## Ubiquinone biosynthesis protein (coq9) in Danio rerio

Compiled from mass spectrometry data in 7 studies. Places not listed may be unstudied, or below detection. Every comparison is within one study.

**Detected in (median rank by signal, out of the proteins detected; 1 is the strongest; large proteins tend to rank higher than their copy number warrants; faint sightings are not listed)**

- ventricle  #480 of 5000 (1 study)
- atrium  #550 of 5300 (1 study)
- heart  #380 of 1200 (1 study)
- liver  #1700 of 5200 (1 study)
- eye  #1700 of 2700 (1 study)
- larva  #2800 of 6000 (1 study)
- larval trunk  #3800 of 5700 (1 study)

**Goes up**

- day 28 (late stationary phase) vs day 4 (early exponential phase) — zebrafish PAC2 embryonic cell line cultured cells — 1.5× (n=3)